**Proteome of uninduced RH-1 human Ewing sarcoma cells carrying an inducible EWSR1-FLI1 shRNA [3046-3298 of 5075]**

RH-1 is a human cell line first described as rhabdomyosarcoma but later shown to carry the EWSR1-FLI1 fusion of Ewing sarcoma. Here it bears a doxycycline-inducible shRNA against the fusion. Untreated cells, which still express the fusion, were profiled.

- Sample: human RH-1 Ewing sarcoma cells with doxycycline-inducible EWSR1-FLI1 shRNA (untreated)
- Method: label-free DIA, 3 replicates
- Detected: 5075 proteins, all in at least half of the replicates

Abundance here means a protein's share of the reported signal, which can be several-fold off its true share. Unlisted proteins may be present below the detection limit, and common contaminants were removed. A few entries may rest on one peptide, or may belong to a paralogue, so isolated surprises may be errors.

rank	symbol	accession	protein name	amount (ppm)
3046	TOP3B	O95985	DNA topoisomerase 3-beta-1	21
3047	PAK1IP1	Q9NWT1	p21-activated protein kinase-interacting protein 1	21
3048	CHMP3	Q9Y3E7	Charged multivesicular body protein 3	21
3049	INCENP	Q9NQS7	Inner centromere protein	21
3050	HMCES	Q96FZ2	Abasic site processing protein HMCES	21
3051	NAA35	Q5VZE5	N-alpha-acetyltransferase 35, NatC auxiliary subunit	21
3052	EXOC5	O00471	Exocyst complex component 5	21
3053	STX8	Q9UNK0	Syntaxin-8	21
3054	NIPBL	Q6KC79	Nipped-B-like protein	21
3055	TSHZ3	Q63HK5	Teashirt homolog 3	21
3056	PPIL3	Q9H2H8	Peptidyl-prolyl cis-trans isomerase-like 3	21
3057	SLC5A6	Q9Y289	Sodium-dependent multivitamin transporter	21
3058	LPCAT3	Q6P1A2	Lysophospholipid acyltransferase 5	21
3059	CWC25	Q9NXE8	Pre-mRNA-splicing factor CWC25 homolog	21
3060	UAP1L1	Q3KQV9	UDP-N-acetylhexosamine pyrophosphorylase-like protein 1	21
3061	MFAP1	P55081	Microfibrillar-associated protein 1	21
3062	OXR1	Q8N573	Oxidation resistance protein 1	21
3063	CFAP20	Q9Y6A4	Cilia- and flagella-associated protein 20	21
3064	GUSB	P08236	Beta-glucuronidase	21
3065	CASC3	O15234	Protein CASC3	21
3066	DNMT3A	Q9Y6K1	DNA (cytosine-5)-methyltransferase 3A	21
3067	GLB1	P16278	Beta-galactosidase	21
3068	RPS6KA1	Q15418	Ribosomal protein S6 kinase alpha-1	21
3069	ARL8B	Q9NVJ2	ADP-ribosylation factor-like protein 8B	21
3070	ZNF444	Q8N0Y2	Zinc finger protein 444	21
3071	SETD3	Q86TU7	Actin-histidine N-methyltransferase	21
3072	GOLGA1	Q92805	Golgin subfamily A member 1	21
3073	NCBP3	Q53F19	Nuclear cap-binding protein subunit 3	21
3074	FKBP9	O95302	Peptidyl-prolyl cis-trans isomerase FKBP9	21
3075	THNSL1	Q8IYQ7	Threonine synthase-like 1	21
3076	EPHB1	P54762	Ephrin type-B receptor 1	21
3077	NT5C3A	Q9H0P0	Cytosolic 5'-nucleotidase 3A	21
3078	Q6ZSR9	Q6ZSR9	Uncharacterized protein FLJ45252	21
3079	PLK1	P53350	Serine/threonine-protein kinase PLK1	21
3080	SREK1	Q8WXA9	Splicing regulatory glutamine/lysine-rich protein 1	21
3081	USP36	Q9P275	Ubiquitin carboxyl-terminal hydrolase 36	21
3082	ACAA1	P09110	3-ketoacyl-CoA thiolase, peroxisomal	21
3083	ATP11C	Q8NB49	Phospholipid-transporting ATPase IG	21
3084	CNPY3	Q9BT09	Protein canopy homolog 3	21
3085	TMEM30A	Q9NV96	Cell cycle control protein 50A	21
3086	VPS50	Q96JG6	Syndetin	21
3087	DDX31	Q9H8H2	ATP-dependent DNA helicase DDX31	21
3088	HEBP1	Q9NRV9	Heme-binding protein 1	21
3089	SH3BP1	Q9Y3L3	SH3 domain-binding protein 1	21
3090	CROCC	Q5TZA2	Rootletin	21
3091	ACSL1	P33121	Long-chain-fatty-acid--CoA ligase 1	21
3092	CCNT1	O60563	Cyclin-T1	21
3093	SYNJ2BP	P57105	Synaptojanin-2-binding protein	21
3094	LIMCH1	Q9UPQ0	LIM and calponin homology domains-containing protein 1	21
3095	ELOA	Q14241	Elongin-A	21
3096	TRIM24	O15164	Transcription intermediary factor 1-alpha	21
3097	FADS1	O60427	Acyl-CoA (8-3)-desaturase	21
3098	TRAM1	Q15629	Translocating chain-associated membrane protein 1	21
3099	PIGK	Q92643	GPI-anchor transamidase	21
3100	CSNK2A1	P68400	Casein kinase II subunit alpha	21
3101	SUMO1	P63165	Small ubiquitin-related modifier 1	21
3102	VPS26B	Q4G0F5	Vacuolar protein sorting-associated protein 26B	20
3103	MYO5A	Q9Y4I1	Unconventional myosin-Va	20
3104	C8orf82	Q6P1X6	UPF0598 protein C8orf82	20
3105	PFDN2	Q9UHV9	Prefoldin subunit 2	20
3106	LLPH	Q9BRT6	Protein LLP homolog	20
3107	GYG1	P46976	Glycogenin-1	20
3108	MYO1A	Q9UBC5	Unconventional myosin-Ia	20
3109	MALSU1	Q96EH3	Mitochondrial assembly of ribosomal large subunit protein 1	20
3110	HERC5	Q9UII4	E3 ISG15--protein ligase HERC5	20
3111	TBC1D4	O60343	TBC1 domain family member 4	20
3112	SRP19	P09132	Signal recognition particle 19 kDa protein	20
3113	ACTR6	Q9GZN1	Actin-related protein 6	20
3114	SORT1	Q99523	Sortilin	20
3115	ARID3A	Q99856	AT-rich interactive domain-containing protein 3A	20
3116	PIK3R4	Q99570	Phosphoinositide 3-kinase regulatory subunit 4	20
3117	DHX40	Q8IX18	Probable ATP-dependent RNA helicase DHX40	20
3118	ATP6AP1	Q15904	V-type proton ATPase subunit S1	20
3119	DNAH9	Q9NYC9	Dynein axonemal heavy chain 9	20
3120	GPHN	Q9NQX3	Gephyrin	20
3121	RHOB	P62745	Rho-related GTP-binding protein RhoB	20
3122	EMC2	Q15006	ER membrane protein complex subunit 2	20
3123	HDHD5	Q9BXW7	Haloacid dehalogenase-like hydrolase domain-containing 5	20
3124	PHLDB1	Q86UU1	Pleckstrin homology-like domain family B member 1	20
3125	PLXDC2	Q6UX71	Plexin domain-containing protein 2	20
3126	VASN	Q6EMK4	Vasorin	20
3127	LPCAT2	Q7L5N7	Lysophosphatidylcholine acyltransferase 2	20
3128	INPPL1	O15357	Phosphatidylinositol 3,4,5-trisphosphate 5-phosphatase 2	20
3129	VPS53	Q5VIR6	Vacuolar protein sorting-associated protein 53 homolog	20
3130	TPBG	Q13641	Trophoblast glycoprotein	20
3131	AP2S1	P53680	AP-2 complex subunit sigma	20
3132	TMUB1	Q9BVT8	Transmembrane and ubiquitin-like domain-containing protein 1	20
3133	UNC119B	A6NIH7	Protein unc-119 homolog B	20
3134	NDRG2	Q9UN36	Protein NDRG2	20
3135	PTGIS	Q16647	Prostacyclin synthase	20
3136	CEP250	Q9BV73	Centrosome-associated protein CEP250	20
3137	OSBP2	Q969R2	Oxysterol-binding protein 2	20
3138	POLR2G	P62487	DNA-directed RNA polymerase II subunit RPB7	20
3139	MT-ND5	P03915	NADH-ubiquinone oxidoreductase chain 5	20
3140	CHMP7	Q8WUX9	Charged multivesicular body protein 7	20
3141	GNPDA2	Q8TDQ7	Glucosamine-6-phosphate deaminase 2	20
3142	H1-2	P16403	Histone H1.2	20
3143	GBA1	P04062	Lysosomal acid glucosylceramidase	20
3144	NIN	Q8N4C6	Ninein	20
3145	PPP1R9B	Q96SB3	Neurabin-2	20
3146	MGA	Q8IWI9	MAX gene-associated protein	19
3147	NOP10	Q9NPE3	H/ACA ribonucleoprotein complex subunit 3	19
3148	THOC3	Q96J01	THO complex subunit 3	19
3149	SLC25A22	Q9H936	Mitochondrial glutamate carrier 1	19
3150	GPX8	Q8TED1	Probable glutathione peroxidase 8	19
3151	KIF1B	O60333	Kinesin-like protein KIF1B	19
3152	APOBEC3C	Q9NRW3	DNA dC->dU-editing enzyme APOBEC-3C	19
3153	RBPJ	Q06330	Recombining binding protein suppressor of hairless	19
3154	TMEM87A	Q8NBN3	Transmembrane protein 87A	19
3155	SH3D19	Q5HYK7	SH3 domain-containing protein 19	19
3156	CDS2	O95674	Phosphatidate cytidylyltransferase 2	19
3157	SUMF2	Q8NBJ7	Inactive C-alpha-formylglycine-generating enzyme 2	19
3158	NAB2	Q15742	NGFI-A-binding protein 2	19
3159	MECP2	P51608	Methyl-CpG-binding protein 2	19
3160	BABAM1	Q9NWV8	BRISC and BRCA1-A complex member 1	19
3161	NCBP2	P52298	Nuclear cap-binding protein subunit 2	19
3162	COMMD9	Q9P000	COMM domain-containing protein 9	19
3163	ATL2	Q8NHH9	Atlastin-2	19
3164	GID8	Q9NWU2	Glucose-induced degradation protein 8 homolog	19
3165	EDEM3	Q9BZQ6	ER degradation-enhancing alpha-mannosidase-like protein 3	19
3166	TRMT2B	Q96GJ1	tRNA (uracil-5-)-methyltransferase homolog B	19
3167	NCK1	P16333	SH2/SH3 adapter protein NCK1	19
3168	CDC23	Q9UJX2	Cell division cycle protein 23 homolog	19
3169	CD59	P13987	CD59 glycoprotein	19
3170	CBFB	Q13951	Core-binding factor subunit beta	19
3171	PATL1	Q86TB9	Protein PAT1 homolog 1	19
3172	SPAG7	O75391	Sperm-associated antigen 7	19
3173	FOXRED1	Q96CU9	FAD-dependent oxidoreductase domain-containing protein 1	19
3174	TAF5	Q15542	Transcription initiation factor TFIID subunit 5	19
3175	RIOK1	Q9BRS2	Serine/threonine-protein kinase RIO1	19
3176	NHLRC2	Q8NBF2	NHL repeat-containing protein 2	19
3177	EMC3	Q9P0I2	ER membrane protein complex subunit 3	19
3178	ATG5	Q9H1Y0	Autophagy protein 5	19
3179	WDR44	Q5JSH3	WD repeat-containing protein 44	19
3180	HYPK	Q9NX55	Huntingtin-interacting protein K	19
3181	METTL3	Q86U44	N(6)-adenosine-methyltransferase catalytic subunit METTL3	19
3182	RCL1	Q9Y2P8	RNA 3'-terminal phosphate cyclase-like protein	19
3183	AARS2	Q5JTZ9	Alanine--tRNA ligase, mitochondrial	19
3184	CD320	Q9NPF0	CD320 antigen	19
3185	ERBIN	Q96RT1	Erbin	19
3186	GPX1	P07203	Glutathione peroxidase 1	19
3187	DICER1	Q9UPY3	Endoribonuclease Dicer	19
3188	CTSA	P10619	Lysosomal protective protein	19
3189	ZNF318	Q5VUA4	Zinc finger protein 318	19
3190	RPS19BP1	Q86WX3	Active regulator of SIRT1	19
3191	CPSF4	O95639	Cleavage and polyadenylation specificity factor subunit 4	19
3192	ITCH	Q96J02	E3 ubiquitin-protein ligase Itchy homolog	19
3193	ZNF512B	Q96KM6	Zinc finger protein 512B	19
3194	MPST	P25325	3-mercaptopyruvate sulfurtransferase	19
3195	MRPS16	Q9Y3D3	Small ribosomal subunit protein bS16m	19
3196	PDXDC1	Q6P996	Pyridoxal-dependent decarboxylase domain-containing protein 1	19
3197	EED	O75530	Polycomb protein EED	19
3198	PEX14	O75381	Peroxisomal membrane protein PEX14	19
3199	TRIM5	Q9C035	Tripartite motif-containing protein 5	19
3200	IRAK4	Q9NWZ3	Interleukin-1 receptor-associated kinase 4	19
3201	DPY19L3	Q6ZPD9	Protein C-mannosyl-transferase DPY19L3	19
3202	GSK3A	P49840	Glycogen synthase kinase-3 alpha	19
3203	KNTC1	P50748	Kinetochore-associated protein 1	19
3204	UIMC1	Q96RL1	BRCA1-A complex subunit RAP80	19
3205	IBA57	Q5T440	Iron-sulfur cluster assembly factor IBA57, mitochondrial	19
3206	CARHSP1	Q9Y2V2	Calcium-regulated heat-stable protein 1	19
3207	MARK2	Q7KZI7	Serine/threonine-protein kinase MARK2	19
3208	WDR81	Q562E7	WD repeat-containing protein 81	19
3209	WNK1	Q9H4A3	Serine/threonine-protein kinase WNK1	19
3210	RCC1L	Q96I51	RCC1-like G exchanging factor-like protein	19
3211	MRPS15	P82914	Small ribosomal subunit protein uS15m	18
3212	SCAMP1	O15126	Secretory carrier-associated membrane protein 1	18
3213	MRPL27	Q9P0M9	Large ribosomal subunit protein bL27m	18
3214	LONP2	Q86WA8	Lon protease homolog 2, peroxisomal	18
3215	AMER2	Q8N7J2	APC membrane recruitment protein 2	18
3216	CD248	Q9HCU0	Endosialin	18
3217	ACADSB	P45954	Short/branched chain specific acyl-CoA dehydrogenase, mitochondrial	18
3218	QSOX2	Q6ZRP7	Sulfhydryl oxidase 2	18
3219	BTK	Q06187	Tyrosine-protein kinase BTK	18
3220	ARPP19	P56211	cAMP-regulated phosphoprotein 19	18
3221	VMA21	Q3ZAQ7	Vacuolar ATPase assembly integral membrane protein VMA21	18
3222	MRPL43	Q8N983	Large ribosomal subunit protein mL43	18
3223	COL6A2	P12110	Collagen alpha-2(VI) chain	18
3224	IRF2BP2	Q7Z5L9	Interferon regulatory factor 2-binding protein 2	18
3225	MYLK	Q15746	Myosin light chain kinase, smooth muscle	18
3226	LCMT1	Q9UIC8	Leucine carboxyl methyltransferase 1	18
3227	DCLK1	O15075	Serine/threonine-protein kinase DCLK1	18
3228	ZFC3H1	O60293	Zinc finger C3H1 domain-containing protein	18
3229	ARPIN	Q7Z6K5	Arpin	18
3230	VKORC1	Q9BQB6	Vitamin K epoxide reductase complex subunit 1	18
3231	FASTKD2	Q9NYY8	FAST kinase domain-containing protein 2, mitochondrial	18
3232	SOWAHC	Q53LP3	Ankyrin repeat domain-containing protein SOWAHC	18
3233	DMAP1	Q9NPF5	DNA methyltransferase 1-associated protein 1	18
3234	NCSTN	Q92542	Nicastrin	18
3235	AKAP1	Q92667	A-kinase anchor protein 1, mitochondrial	18
3236	MAOA	P21397	Amine oxidase [flavin-containing] A	18
3237	TMT1A	Q9H8H3	Thiol S-methyltransferase TMT1A	18
3238	RBM5	P52756	RNA-binding protein 5	18
3239	H3-4	Q16695	Histone H3.1t	18
3240	SZT2	Q5T011	KICSTOR complex protein SZT2	18
3241	MSTO1	Q9BUK6	Protein misato homolog 1	18
3242	JPT2	Q9H910	Jupiter microtubule associated homolog 2	18
3243	INTS6	Q9UL03	Integrator complex subunit 6	18
3244	CNOT10	Q9H9A5	CCR4-NOT transcription complex subunit 10	18
3245	TTK	P33981	Dual specificity protein kinase TTK	18
3246	GAMT	Q14353	Guanidinoacetate N-methyltransferase	18
3247	STK11IP	Q8N1F8	Serine/threonine-protein kinase 11-interacting protein	18
3248	DDX28	Q9NUL7	Probable ATP-dependent RNA helicase DDX28	18
3249	NDUFB3	O43676	NADH dehydrogenase [ubiquinone] 1 beta subcomplex subunit 3	18
3250	SOAT1	P35610	Sterol O-acyltransferase 1	18
3251	CDCA8	Q53HL2	Borealin	18
3252	CDK12	Q9NYV4	Cyclin-dependent kinase 12	18
3253	SH3GLB2	Q9NR46	Endophilin-B2	18
3254	TACC3	Q9Y6A5	Transforming acidic coiled-coil-containing protein 3	18
3255	MFAP2	P55001	Microfibrillar-associated protein 2	18
3256	INTS11	Q5TA45	Integrator complex subunit 11	18
3257	CMSS1	Q9BQ75	Protein CMSS1	18
3258	PPM1F	P49593	Protein phosphatase 1F	18
3259	TMA16	Q96EY4	Translation machinery-associated protein 16	18
3260	DR1	Q01658	Protein Dr1	18
3261	ACOT13	Q9NPJ3	Acyl-coenzyme A thioesterase 13	18
3262	MED1	Q15648	Mediator of RNA polymerase II transcription subunit 1	18
3263	STAT2	P52630	Signal transducer and activator of transcription 2	18
3264	CCDC43	Q96MW1	Coiled-coil domain-containing protein 43	18
3265	MAPRE2	Q15555	Microtubule-associated protein RP/EB family member 2	18
3266	PPP2R5E	Q16537	Serine/threonine-protein phosphatase 2A 56 kDa regulatory subunit epsilon isoform	18
3267	ZEB2	O60315	Zinc finger E-box-binding homeobox 2	18
3268	ACSS1	Q9NUB1	Acetyl-coenzyme A synthetase 2-like, mitochondrial	17
3269	NUDT3	O95989	Diphosphoinositol polyphosphate phosphohydrolase 1	17
3270	SAP30BP	Q9UHR5	SAP30-binding protein	17
3271	WASL	O00401	Actin nucleation-promoting factor WASL	17
3272	MAP3K21	Q5TCX8	Mitogen-activated protein kinase kinase kinase 21	17
3273	COX5A	P20674	Cytochrome c oxidase subunit 5A, mitochondrial	17
3274	FBXO7	Q9Y3I1	F-box only protein 7	17
3275	IRF2BP1	Q8IU81	Interferon regulatory factor 2-binding protein 1	17
3276	HSPA13	P48723	Heat shock 70 kDa protein 13	17
3277	L3MBTL3	Q96JM7	Lethal(3)malignant brain tumor-like protein 3	17
3278	ARHGDIB	P52566	Rho GDP-dissociation inhibitor 2	17
3279	MRPL30	Q8TCC3	Large ribosomal subunit protein uL30m	17
3280	TGOLN2	O43493	Trans-Golgi network integral membrane protein 2	17
3281	DSCC1	Q9BVC3	Sister chromatid cohesion protein DCC1	17
3282	AP3S1	Q92572	AP-3 complex subunit sigma-1	17
3283	PBX2	P40425	Pre-B-cell leukemia transcription factor 2	17
3284	SPATA16	Q9BXB7	Spermatogenesis-associated protein 16	17
3285	LAMA2	P24043	Laminin subunit alpha-2	17
3286	RBM33	Q96EV2	RNA-binding protein 33	17
3287	DAXX	Q9UER7	Death domain-associated protein 6	17
3288	PHF3	Q92576	PHD finger protein 3	17
3289	NCAPG2	Q86XI2	Condensin-2 complex subunit G2	17
3290	WIZ	O95785	Protein Wiz	17
3291	SEC62	Q99442	Translocation protein SEC62	17
3292	SETD1A	O15047	Histone-lysine N-methyltransferase SETD1A	17
3293	MRPS14	O60783	Small ribosomal subunit protein uS14m	17
3294	PRKAR1B	P31321	cAMP-dependent protein kinase type I-beta regulatory subunit	17
3295	GAPDHS	O14556	Glyceraldehyde-3-phosphate dehydrogenase, testis-specific	17
3296	GCLM	P48507	Glutamate--cysteine ligase regulatory subunit	17
3297	CKMT1A	P12532	Creatine kinase U-type, mitochondrial	17
3298	RSL24D1	Q9UHA3	Probable ribosome biogenesis protein RLP24	17